# SM 42:0;O3

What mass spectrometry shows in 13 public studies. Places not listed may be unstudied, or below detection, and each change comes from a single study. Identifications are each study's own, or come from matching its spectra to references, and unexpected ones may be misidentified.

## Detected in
- liver (Mus musculus) [4 studies]
- basal ganglia (Mus musculus) [2 studies]
- cerebellum (Mus musculus) [2 studies]
- cerebral cortex (Mus musculus) [2 studies]
- hippocampus (Mus musculus) [2 studies]
- hypothalamus (Mus musculus) [2 studies]
- medulla (Mus musculus) [2 studies]
- midbrain (Mus musculus) [2 studies]
- olfactory bulb (Mus musculus) [2 studies]
- pons (Mus musculus) [2 studies]
- thalamus (Mus musculus) [2 studies]
- skeletal muscle (Danio rerio) [1 study]
- whole body (Haemonchus contortus) [1 study]
- superior frontal grey matter (Homo sapiens) [1 study]
- superior frontal white matter (Homo sapiens) [1 study]
- superior parietal grey matter (Homo sapiens) [1 study]
- superior parietal white matter (Homo sapiens) [1 study]
- MIA PaCa-2 cells (Homo sapiens) [1 study]
- blood (Homo sapiens) [1 study]
- kidney (Mus musculus) [1 study]
- small intestine (Mus musculus) [1 study]
- heart (Mus musculus) [1 study]
- blood plasma (Mus musculus) [1 study]
- brain (Mus musculus) [1 study]

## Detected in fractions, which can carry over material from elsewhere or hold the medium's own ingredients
- skeletal muscle, mitochondria (Mus musculus) [1 study]

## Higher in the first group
- high fat diet vs control diet, in CHCHD10 S55L heterozygous mice [heart of 75-day-old mice]: 1.9× (n=8)